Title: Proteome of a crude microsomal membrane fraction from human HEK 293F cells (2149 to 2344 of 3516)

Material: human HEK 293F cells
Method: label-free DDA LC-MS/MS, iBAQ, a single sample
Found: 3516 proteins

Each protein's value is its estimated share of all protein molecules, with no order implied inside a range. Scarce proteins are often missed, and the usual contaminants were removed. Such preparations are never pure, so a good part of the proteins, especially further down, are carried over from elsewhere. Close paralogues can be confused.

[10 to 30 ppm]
AAMP (Angio-associated migratory cell protein) [Q13685]
ABHD12 (Lysophosphatidylserine lipase ABHD12) [Q8N2K0]
ACP1 (Low molecular weight phosphotyrosine protein phosphatase) [P24666]
ACTL6A (Actin-like protein 6A) [O96019]
AKT1S1 (Proline-rich AKT1 substrate 1) [Q96B36]
ALDH1A2 (Retinal dehydrogenase 2) [O94788]
ALDOC (Fructose-bisphosphate aldolase C) [P09972]
ALG12 (Dol-P-Man:Man(7)GlcNAc(2)-PP-Dol alpha-1,6-mannosyltransferase) [Q9BV10]
ANP32E (Acidic leucine-rich nuclear phosphoprotein 32 family member E) [Q9BTT0]
APLP2 (Amyloid beta precursor like protein 2) [Q06481]
AS3MT (Arsenite methyltransferase) [Q9HBK9]
ASF1B (Histone chaperone ASF1B) [Q9NVP2]
ATR (Serine/threonine-protein kinase ATR) [Q13535]
BCAS2 (Pre-mRNA-splicing factor SPF27) [O75934]
BCLAF1 (Bcl-2-associated transcription factor 1) [Q9NYF8]
BLVRA (Biliverdin reductase A) [P53004]
C1GALT1 (Glycoprotein-N-acetylgalactosamine 3-beta-galactosyltransferase 1) [Q9NS00]
CD99L2 (CD99 antigen-like protein 2) [Q8TCZ2]
CDC42BPA (Serine/threonine-protein kinase MRCK alpha) [Q5VT25]
CDK7 (Cyclin-dependent kinase 7) [P50613]
CELF1 (CUGBP Elav-like family member 1) [Q92879]
CELF2 (CUGBP Elav-like family member 2) [O95319]
CERS1 (Ceramide synthase 1) [P27544]
CFAP298 (Cilia- and flagella-associated protein 298) [P57076]
CIAPIN1 (Anamorsin) [Q6FI81]
CLGN (Calmegin) [O14967]
COL6A1 (Collagen alpha-1(VI) chain) [P12109]
COMMD2 (COMM domain-containing protein 2) [Q86X83]
COMMD4 (COMM domain-containing protein 4) [Q9H0A8]
COMMD7 (COMM domain-containing protein 7) [Q86VX2]
COQ5 (2-methoxy-6-polyprenyl-1,4-benzoquinol methylase, mitochondrial) [Q5HYK3]
COX11 (Cytochrome c oxidase assembly protein COX11, mitochondrial) [Q9Y6N1]
CRELD1 (Protein disulfide isomerase CRELD1) [Q96HD1]
CSTF1 (Cleavage stimulation factor subunit 1) [Q05048]
CTSH (Pro-cathepsin H) [P09668]
CZIB (CXXC motif containing zinc binding protein) [Q9NWV4]
DDAH2 (Putative hydrolase DDAH2) [O95865]
DDX19B (ATP-dependent RNA helicase DDX19B) [Q9UMR2]
DDX21 (Nucleolar RNA helicase 2) [Q9NR30]
DDX28 (Probable ATP-dependent RNA helicase DDX28) [Q9NUL7]
DDX46 (Probable ATP-dependent RNA helicase DDX46) [Q7L014]
DGAT1 (Diacylglycerol O-acyltransferase 1) [O75907]
DHTKD1 (2-oxoadipate dehydrogenase complex component E1) [Q96HY7]
DHX36 (ATP-dependent DNA/RNA helicase DHX36) [Q9H2U1]
DLG1 (Disks large homolog 1) [Q12959]
DNAJB6 (DnaJ homolog subfamily B member 6) [O75190]
DNAJC2 (DnaJ homolog subfamily C member 2) [Q99543]
DPAGT1 (UDP-N-acetylglucosamine--dolichyl-phosphate N-acetylglucosaminephosphotransferase) [Q9H3H5]
DSP (Desmoplakin) [P15924]
ECE1 (Endothelin-converting enzyme 1) [P42892]
EXOG (Nuclease EXOG, mitochondrial) [Q9Y2C4]
EXOSC8 (Exosome complex component RRP43) [Q96B26]
FADS1 (Acyl-CoA (8-3)-desaturase) [O60427]
FAM3A (Protein FAM3A) [P98173]
FAM8A1 (Protein FAM8A1) [Q9UBU6]
FAR2 (Fatty acyl-CoA reductase 2) [Q96K12]
FBL (rRNA 2'-O-methyltransferase fibrillarin) [P22087]
FNDC3A (Fibronectin type-III domain-containing protein 3A) [Q9Y2H6]
GCLM (Glutamate--cysteine ligase regulatory subunit) [P48507]
GEMIN5 (Gem-associated protein 5) [Q8TEQ6]
GEMIN7 (Gem-associated protein 7) [Q9H840]
GFUS (GDP-L-fucose synthase) [Q13630]
GGCX (Vitamin K-dependent gamma-carboxylase) [P38435]
GGT7 (Glutathione hydrolase 7) [Q9UJ14]
GPATCH4 (G patch domain-containing protein 4) [Q5T3I0]
GTPBP6 (Putative GTP-binding protein 6) [O43824]
HK2 (Hexokinase-2) [P52789]
HMGN5 (High mobility group nucleosome-binding domain-containing protein 5) [P82970]
HNRNPUL1 (Heterogeneous nuclear ribonucleoprotein U-like protein 1) [Q9BUJ2]
HS1BP3 (HCLS1-binding protein 3) [Q53T59]
HS2ST1 (Heparan sulfate 2-O-sulfotransferase 1) [Q7LGA3]
HSPA14 (Heat shock 70 kDa protein 14) [Q0VDF9]
IDI1 (Isopentenyl-diphosphate Delta-isomerase 1) [Q13907]
ILK (Scaffold protein ILK) [Q13418]
IST1 (IST1 homolog) [P53990]
ITFG1 (T-cell immunomodulatory protein) [Q8TB96]
ITGA2 (Integrin alpha-2) [P17301]
ITGAV (Integrin alpha-V) [P06756]
ITM2B (Integral membrane protein 2B) [Q9Y287]
ITPA (Inosine triphosphate pyrophosphatase) [Q9BY32]
KDELR1 (ER lumen protein-retaining receptor 1) [P24390]
KIF2A (Kinesin-like protein KIF2A) [O00139]
LACTB (Serine beta-lactamase-like protein LACTB, mitochondrial) [P83111]
LIG3 (DNA ligase 3) [P49916]
LNPEP (Leucyl-cystinyl aminopeptidase) [Q9UIQ6]
LONP2 (Lon protease homolog 2, peroxisomal) [Q86WA8]
LSM4 (U6 snRNA-associated Sm-like protein LSm4) [Q9Y4Z0]
LSR (Lipolysis-stimulated lipoprotein receptor) [Q86X29]
MANBA (Beta-mannosidase) [O00462]
MEAK7 (MTOR-associated protein MEAK7) [Q6P9B6]
METAP2 (Methionine aminopeptidase 2) [P50579]
METTL2B/METTL2A (tRNA N(3)-cytidine methyltransferase METTL2B) [Q6P1Q9]
MOSPD1 (Motile sperm domain-containing protein 1) [Q9UJG1]
MPP2 (MAGUK p55 subfamily member 2) [Q14168]
MSI1 (RNA-binding protein Musashi homolog 1) [O43347]
MTARC1 (Mitochondrial amidoxime-reducing component 1) [Q5VT66]
MTFR1L (Mitochondrial fission regulator 1-like) [Q9H019]
NARS2 (Asparaginyl-tRNA synthetase) [Q96I59]
NCEH1 (Neutral cholesterol ester hydrolase 1) [Q6PIU2]
NDRG1 (Protein NDRG1) [Q92597]
NFXL1 (NF-X1-type zinc finger protein NFXL1) [Q6ZNB6]
NHERF2 (Na(+)/H(+) exchange regulatory cofactor NHE-RF2) [Q15599]
NLN (Neurolysin, mitochondrial) [Q9BYT8]
NUDT9 (ADP-ribose pyrophosphatase, mitochondrial) [Q9BW91]
NUP85 (Nuclear pore complex protein Nup85) [Q9BW27]
OCIAD2 (OCIA domain-containing protein 2) [Q56VL3]
ODR4 (Protein odr-4 homolog) [Q5SWX8]
PAFAH1B1 (Platelet-activating factor acetylhydrolase IB subunit beta) [P43034]
PARVA (Alpha-parvin) [Q9NVD7]
PCCB (Propionyl-CoA carboxylase beta chain, mitochondrial) [P05166]
PDCD5 (Programmed cell death protein 5) [O14737]
PECR (Peroxisomal trans-2-enoyl-CoA reductase) [Q9BY49]
PEX12 (Peroxisome assembly protein 12) [O00623]
PFDN2 (Prefoldin subunit 2) [Q9UHV9]
PGM2 (Phosphopentomutase) [Q96G03]
PHYH (Phytanoyl-CoA dioxygenase, peroxisomal) [O14832]
PITPNB (Phosphatidylinositol transfer protein beta isoform) [P48739]
PNPLA4 (Patatin-like phospholipase domain-containing protein 4) [P41247]
PNPLA6 (Patatin-like phospholipase domain-containing protein 6) [Q8IY17]
POLR2H (DNA-directed RNA polymerases I, II, and III subunit RPABC3) [P52434]
POMK (Protein O-mannose kinase) [Q9H5K3]
PPP2R2A (Serine/threonine-protein phosphatase 2A 55 kDa regulatory subunit B alpha isoform) [P63151]
PPP5C (Serine/threonine-protein phosphatase 5) [P53041]
PQBP1 (Polyglutamine-binding protein 1) [O60828]
PRKAR1A (cAMP-dependent protein kinase type I-alpha regulatory subunit) [P10644]
PRPS2 (Ribose-phosphate pyrophosphokinase 2) [P11908]
PRPSAP2 (Phosphoribosyl pyrophosphate synthase-associated protein 2) [O60256]
PRRC2C (Protein PRRC2C) [Q9Y520]
PSMA2 (Proteasome subunit alpha type-2) [P25787]
PSMC1 (26S proteasome regulatory subunit 4) [P62191]
PSMD1 (26S proteasome non-ATPase regulatory subunit 1) [Q99460]
PSMD14 (26S proteasome non-ATPase regulatory subunit 14) [O00487]
PSMD2 (26S proteasome non-ATPase regulatory subunit 2) [Q13200]
PSMD3 (26S proteasome non-ATPase regulatory subunit 3) [O43242]
PSMD9 (26S proteasome non-ATPase regulatory subunit 9) [O00233]
PTPA (Serine/threonine-protein phosphatase 2A activator) [Q15257]
PYGL (Glycogen phosphorylase, liver form) [P06737]
RAB33B (Ras-related protein Rab-33B) [Q9H082]
RAB34 (Ras-related protein Rab-34) [Q9BZG1]
RAD50 (DNA repair protein RAD50) [Q92878]
RARS2 (Probable arginine--tRNA ligase, mitochondrial) [Q5T160]
RBM27 (RNA-binding protein 27) [Q9P2N5]
REEP2 (Receptor expression-enhancing protein 2) [Q9BRK0]
RFC4 (Replication factor C subunit 4) [P35249]
RFC5 (Replication factor C subunit 5) [P40937]
RINT1 (RAD50-interacting protein 1) [Q6NUQ1]
RRAS (Ras-related protein R-Ras) [P10301]
RSU1 (Ras suppressor protein 1) [Q15404]
RTCA (RNA 3'-terminal phosphate cyclase) [O00442]
RUSF1 (RUS family member 1) [Q96GQ5]
RWDD1 (RWD domain-containing protein 1) [Q9H446]
SEC61A2 (Protein transport protein Sec61 subunit alpha isoform 2) [Q9H9S3]
SEPTIN5 (Septin-5) [Q99719]
SKIC3 (Superkiller complex protein 3) [Q6PGP7]
SLC25A19 (Mitochondrial thiamine pyrophosphate carrier) [Q9HC21]
SLC30A6 (Zinc transporter 6) [Q6NXT4]
SLC39A10 (Zinc transporter ZIP10) [Q9ULF5]
SLC5A6 (Sodium-dependent multivitamin transporter) [Q9Y289]
SLC7A1 (High affinity cationic amino acid transporter 1) [P30825]
SLMAP (Sarcolemmal membrane-associated protein) [Q14BN4]
SMC2 (Structural maintenance of chromosomes protein 2) [O95347]
SNX5 (Sorting nexin-5) [Q9Y5X3]
SORT1 (Sortilin) [Q99523]
SPTBN2 (Spectrin beta chain, non-erythrocytic 2) [O15020]
SRRT (Serrate RNA effector molecule homolog) [Q9BXP5]
SRSF4 (Serine/arginine-rich splicing factor 4) [Q08170]
STEAP3 (Metalloreductase STEAP3) [Q658P3]
STRN3 (Striatin-3) [Q13033]
STX8 (Syntaxin-8) [Q9UNK0]
SUN2 (SUN domain-containing protein 2) [Q9UH99]
SYF2 (Pre-mRNA-splicing factor SYF2) [O95926]
TBC1D24 (TBC1 domain family member 24) [Q9ULP9]
TCTN3 (Tectonic-3) [Q6NUS6]
THRAP3 (Thyroid hormone receptor-associated protein 3) [Q9Y2W1]
TIMM21 (Mitochondrial import inner membrane translocase subunit Tim21) [Q9BVV7]
TMEM259 (Membralin) [Q4ZIN3]
TMEM87A (Transmembrane protein 87A) [Q8NBN3]
TNFRSF10B (Tumor necrosis factor receptor superfamily member 10B) [O14763]
TOM1 (Target of Myb1 membrane trafficking protein) [O60784]
TOR2A (Torsin-2A) [Q5JU69]
TP53 (Cellular tumor antigen p53) [P04637]
TRAM1 (Translocating chain-associated membrane protein 1) [Q15629]
TRIM25 (E3 ubiquitin/ISG15 ligase TRIM25) [Q14258]
TXNRD1 (Thioredoxin reductase 1, cytoplasmic) [Q16881]
UBE2J2 (Ubiquitin-conjugating enzyme E2 J2) [Q8N2K1]
UBE2V2 (Ubiquitin-conjugating enzyme E2 variant 2) [Q15819]
UCHL3 (Ubiquitin carboxyl-terminal hydrolase isozyme L3) [P15374]
VPS16 (Vacuolar protein sorting-associated protein 16 homolog) [Q9H269]
VPS26C (Vacuolar protein sorting-associated protein 26C) [O14972]
VPS33A (Vacuolar protein sorting-associated protein 33A) [Q96AX1]
WASHC4 (WASH complex subunit 4) [Q2M389]
WDR45B (WD repeat domain phosphoinositide-interacting protein 3) [Q5MNZ6]
WDR82 (WD repeat-containing protein 82) [Q6UXN9]
YTHDF1 (YTH domain-containing family protein 1) [Q9BYJ9]
ZCCHC17 (Zinc finger CCHC domain-containing protein 17) [Q9NP64]
ZRANB2 (Zinc finger Ran-binding domain-containing protein 2) [O95218]